pheS – Phenylalanine--tRNA ligase alpha subunit in Pseudomonas putida

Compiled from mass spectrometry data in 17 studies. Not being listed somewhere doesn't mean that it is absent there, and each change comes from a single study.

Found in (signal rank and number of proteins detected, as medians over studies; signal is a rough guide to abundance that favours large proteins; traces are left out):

* cultured cells  no. 400 of 2000 (16 studies, middle half 350 to 470)

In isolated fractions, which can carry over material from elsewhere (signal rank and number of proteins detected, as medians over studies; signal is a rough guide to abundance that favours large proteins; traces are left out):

* cultured cells, membranes  no. 420 of 2400 (1 study)

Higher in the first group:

* engineered Pseudomonas putida KT2440 strain grown in M9 minimal medium | p-coumarate added to D-alanine and L-malate vs D-alanine and L-malate alone | 1.5-fold (n=3)